**Saccharomyces cerevisiae HAL5 – Serine/threonine-protein kinase HAL5 [P38970]**

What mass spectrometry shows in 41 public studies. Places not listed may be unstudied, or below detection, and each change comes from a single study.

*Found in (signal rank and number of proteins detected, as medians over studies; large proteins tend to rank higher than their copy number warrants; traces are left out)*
* cultured cells [no. 2100 of 3700 (37 studies, middle half 1700 to 2300)]

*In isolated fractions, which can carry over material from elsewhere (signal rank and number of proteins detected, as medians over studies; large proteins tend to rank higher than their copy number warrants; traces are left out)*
* cultured cells, crude membranes [no. 970 of 3500 (1 study)]
* cultured cells, chromatin [no. 1100 of 4000 (1 study)]

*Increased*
* tunicamycin (4 h) vs untreated, in wild-type Saccharomyces cerevisiae cells grown in SCD medium: 2.2-fold (n=4)
* tunicamycin (4 h) vs untreated, in rpn4 deletion cells, in wild-type Saccharomyces cerevisiae cells grown in SCD medium: 1.9-fold (n=4)
* 8 mM DTT (2 h) vs untreated, in whole-cell homogenate of Saccharomyces cerevisiae (strain SSY122) cells grown in SCD medium: 1.5-fold (n=3)
* 37 °C vs 23 °C in wild type, in mitochondria isolated from Saccharomyces cerevisiae YPH499 cells: 1.9-fold (n=4)

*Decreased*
* spe1 deletion vs wild type, both under 6 h nitrogen starvation, in Saccharomyces cerevisiae BY4741 yeast cells: 2-fold (n=4)

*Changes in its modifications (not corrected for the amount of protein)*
* S160 phosphorylation (P38970): rapamycin for 1 h vs untreated, in npr1 deletion cells, in Saccharomyces cerevisiae cells grown in synthetic dextrose complete medium: 2.1-fold higher (n=3)
* S160 phosphorylation (P38970): nitrogen starvation vs exponential growth, wild type, in Saccharomyces cerevisiae wild-type cells grown in synthetic dextrose complete medium: 3.6-fold higher (n=6)
* S19 phosphorylation (P38970): starvation vs exponential growth, in Saccharomyces cerevisiae BY4741 cells: 2.3-fold lower (n=2)
* S21 phosphorylation (P38970): rapamycin for 1 h vs untreated, in npr1 deletion cells, in Saccharomyces cerevisiae cells grown in synthetic dextrose complete medium: 1.7-fold higher (n=3)
* S224 phosphorylation (P38970): nitrogen starvation vs exponential growth, wild type, in Saccharomyces cerevisiae wild-type cells grown in synthetic dextrose complete medium: 7.6-fold higher (n=6)
* S229 phosphorylation (P38970): starvation vs exponential growth, in Saccharomyces cerevisiae BY4741 cells: 1.5-fold lower (n=2)
* S233 phosphorylation (P38970): starvation vs exponential growth, in Saccharomyces cerevisiae BY4741 cells: 1.8-fold lower (n=2)
* S235 phosphorylation (P38970): nitrogen starvation vs exponential growth, wild type, in Saccharomyces cerevisiae wild-type cells grown in synthetic dextrose complete medium: 4.4-fold higher (n=6)
* S273 phosphorylation (P38970): heat shock vs exponential growth, both untreated, in Saccharomyces cerevisiae cells grown in SD medium: 4.4-fold higher (n=3)
* S275 phosphorylation (P38970): heat shock vs exponential growth, both untreated, in Saccharomyces cerevisiae cells grown in SD medium: 4.2-fold higher (n=3)
* S275 phosphorylation (P38970): starvation vs exponential growth, in Saccharomyces cerevisiae BY4741 cells: 5.4-fold lower (n=2)
* S277 phosphorylation (P38970): 8 days of starvation vs exponential growth, both untreated, in Saccharomyces cerevisiae cells grown in SD medium: 5.3-fold lower (n=3)
* S277 phosphorylation (P38970): nitrogen starvation vs exponential growth, wild type, in Saccharomyces cerevisiae wild-type cells grown in synthetic dextrose complete medium: 3.8-fold higher (n=6)
* S279 phosphorylation (P38970): nitrogen starvation vs exponential growth, wild type, in Saccharomyces cerevisiae wild-type cells grown in synthetic dextrose complete medium: 1.7-fold higher (n=6)
* S280 phosphorylation (P38970): 8 days of starvation vs exponential growth, both untreated, in Saccharomyces cerevisiae cells grown in SD medium: 8.9-fold lower (n=3)
* S280 phosphorylation (P38970): nitrogen starvation vs exponential growth, wild type, in Saccharomyces cerevisiae wild-type cells grown in synthetic dextrose complete medium: 1.6-fold higher (n=6)
* S280 phosphorylation (P38970): starvation vs exponential growth, in Saccharomyces cerevisiae BY4741 cells: 2.1-fold lower (n=2)
* S324 phosphorylation (P38970): starvation vs exponential growth, in Saccharomyces cerevisiae BY4741 cells: 3.4-fold lower (n=2)
* S336 phosphorylation (P38970): nitrogen starvation vs exponential growth, wild type, in Saccharomyces cerevisiae wild-type cells grown in synthetic dextrose complete medium: 1.6-fold higher (n=6)
* S336 phosphorylation (P38970): starvation vs exponential growth, in Saccharomyces cerevisiae BY4741 cells: 5.5-fold lower (n=2)
* S353 phosphorylation (P38970): rapamycin for 1 h vs untreated, in npr1 deletion cells, in Saccharomyces cerevisiae cells grown in synthetic dextrose complete medium: 2.1-fold lower (n=3)
* S353 phosphorylation (P38970): nitrogen starvation vs exponential growth, wild type, in Saccharomyces cerevisiae wild-type cells grown in synthetic dextrose complete medium: 7-fold lower (n=6)
* S395 phosphorylation (P38970): starvation vs exponential growth, in Saccharomyces cerevisiae BY4741 cells: 5.7-fold higher (n=2)
* S473 phosphorylation (P38970): rapamycin for 1 h vs untreated, in npr1 deletion cells, in Saccharomyces cerevisiae cells grown in synthetic dextrose complete medium: 1.6-fold higher (n=3)
* S60 phosphorylation (P38970): nitrogen starvation vs exponential growth, wild type, in Saccharomyces cerevisiae wild-type cells grown in synthetic dextrose complete medium: 1.9-fold higher (n=6)
* S60 phosphorylation (P38970): starvation vs exponential growth, in Saccharomyces cerevisiae BY4741 cells: 4.2-fold lower (n=2)
* S63 phosphorylation (P38970): rim15 deletion vs wild type, both treated with rapamycin for 1 h, in Saccharomyces cerevisiae cells grown in synthetic dextrose complete medium: 2.3-fold higher (n=3)
* S63 phosphorylation (P38970): nitrogen starvation vs exponential growth, wild type, in Saccharomyces cerevisiae wild-type cells grown in synthetic dextrose complete medium: 4.8-fold lower (n=6)
* S64 phosphorylation (P38970): starvation vs exponential growth, in Saccharomyces cerevisiae BY4741 cells: 11-fold lower (n=2)
* S66 phosphorylation (P38970): nitrogen starvation vs exponential growth, wild type, in Saccharomyces cerevisiae wild-type cells grown in synthetic dextrose complete medium: 3-fold lower (n=6)
* S68 phosphorylation (P38970): rapamycin for 1 h vs untreated, in npr1 deletion cells, in Saccharomyces cerevisiae cells grown in synthetic dextrose complete medium: 2.8-fold lower (n=3)
* S68 phosphorylation (P38970): 8 days of starvation vs exponential growth, both untreated, in Saccharomyces cerevisiae cells grown in SD medium: quantified only in exponential untreated (n=3)
* S68 phosphorylation (P38970): nitrogen starvation vs exponential growth, wild type, in Saccharomyces cerevisiae wild-type cells grown in synthetic dextrose complete medium: 3-fold lower (n=6)
* S68 phosphorylation (P38970): starvation vs exponential growth, in Saccharomyces cerevisiae BY4741 cells: 33-fold lower (n=2)
* S72 phosphorylation (P38970): rapamycin for 1 h vs untreated, in npr1 deletion cells, in Saccharomyces cerevisiae cells grown in synthetic dextrose complete medium: 3.3-fold lower (n=3)
* S72 phosphorylation (P38970): 8 days of starvation vs exponential growth, both untreated, in Saccharomyces cerevisiae cells grown in SD medium: quantified only in exponential untreated (n=3)
* S72 phosphorylation (P38970): nitrogen starvation vs exponential growth, wild type, in Saccharomyces cerevisiae wild-type cells grown in synthetic dextrose complete medium: 15-fold lower (n=6)
* S72 phosphorylation (P38970): starvation vs exponential growth, in Saccharomyces cerevisiae BY4741 cells: quantified only in Exponential (n=2)
* S95 phosphorylation (P38970): nitrogen starvation vs exponential growth, wild type, in Saccharomyces cerevisiae wild-type cells grown in synthetic dextrose complete medium: 3.2-fold higher (n=6)
* T157 phosphorylation (P38970): nitrogen starvation vs exponential growth, wild type, in Saccharomyces cerevisiae wild-type cells grown in synthetic dextrose complete medium: 2.3-fold lower (n=6)
* T157 phosphorylation (P38970): starvation vs exponential growth, in Saccharomyces cerevisiae BY4741 cells: 1.9-fold lower (n=2)
* T317 phosphorylation (P38970): rapamycin for 1 h vs untreated, in npr1 deletion cells, in Saccharomyces cerevisiae cells grown in synthetic dextrose complete medium: 2-fold higher (n=3)
* T317 phosphorylation (P38970): nitrogen starvation vs exponential growth, wild type, in Saccharomyces cerevisiae wild-type cells grown in synthetic dextrose complete medium: 2.2-fold higher (n=6)